# DG 24:0

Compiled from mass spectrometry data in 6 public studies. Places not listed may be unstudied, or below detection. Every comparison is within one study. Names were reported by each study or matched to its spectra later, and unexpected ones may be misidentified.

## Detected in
  blood plasma (Homo sapiens) | 2 studies
  head (Drosophila melanogaster) | 1 study
  blood serum (Homo sapiens) | 1 study
  epididymal adipose tissue (Mus musculus) | 1 study
  blood plasma (Rattus norvegicus) | 1 study
  distal colon (Rattus norvegicus) | 1 study